== ptxS, HTH-type transcriptional regulator PtxS, Pseudomonas putida [Q88HH7] ==

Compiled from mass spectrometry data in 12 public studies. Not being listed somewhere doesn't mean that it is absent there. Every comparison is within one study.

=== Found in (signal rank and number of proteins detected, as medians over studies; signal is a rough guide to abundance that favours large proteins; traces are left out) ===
  cultured cells — no. 890 of 2000 (11 studies, middle half 750 to 1100)

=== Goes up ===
  1 g/L isoprenol vs no isoprenol [Pseudomonas putida KT2440 carrying an empty vector]: 1.7x (n=4)

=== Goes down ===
  L-malate added to D-alanine vs D-alanine alone [engineered Pseudomonas putida KT2440 strain grown in M9 minimal medium]: 1.7x (n=3)
  isoprenol vs no isoprenol [Pseudomonas putida KT2440 strain HGL0638 cultured in M9 glucose medium]: 2.7x (n=3)
  acetate vs glucose as carbon source [Pseudomonas putida KT2440 wild-type strain cultures]: 4.7x (n=3)
  glucose with acetate vs glucose alone [Pseudomonas putida KT2440 wild-type strain cultures]: 1.9x (n=3)
  24 h vs 8 h in deepwell plates [Pseudomonas putida KT2440 engineered strain 2595]: 2.1x (n=3)
  48 h vs 8 h in deepwell plates [Pseudomonas putida KT2440 engineered strain 2595]: 2.1x (n=3)
  24 h vs 8 h in tubes [Pseudomonas putida KT2440 engineered strain 2595]: 2.6x (n=3)
  48 h vs 8 h in tubes [Pseudomonas putida KT2440 engineered strain 2595]: 2.9x (n=3)
  CRISPRi of PP_0812, PP_0815 vs control strain [Pseudomonas putida KT2440 isoprenol-producing CRISPRi strains]: 3x (n=3)
  CRISPRi PP_0368+PP_0437 vs control strain [Pseudomonas putida KT2440 CRISPRi strains engineered for isoprenol production]: 2.2x (n=3)
  CRISPRi PP_0368+PP_0528+PP_0812 vs control strain [Pseudomonas putida KT2440 CRISPRi strains engineered for isoprenol production]: 1.6x (n=3)
  CRISPRi PP_0368+PP_0751+PP_0812+PP_0815 vs control strain [Pseudomonas putida KT2440 CRISPRi strains engineered for isoprenol production]: 1.8x (n=3)
  CRISPRi PP_0368+PP_0751+PP_0812 vs control strain [Pseudomonas putida KT2440 CRISPRi strains engineered for isoprenol production]: 2.1x (n=3); this study has 17 more such comparisons
  CRISPRi array targeting PP_0368, PP_0528, PP_0751, PP_0815 vs control strain [Pseudomonas putida KT2440 engineered strains for isoprenol production]: 1.6x (n=3)
  acetate vs glucose as sole carbon source [rhamnolipid-producing Pseudomonas putida JAG1 (KT2440 derivative) cells grown in M9 mineral medium]: 6.8x (n=5)
  acetate-evolved clone vs parental strain, both grown in 100 mM acetate [genome-reduced Pseudomonas putida KT2440 SEM1.4 cells grown on acetate minimal medium]: 3.2x (n=4)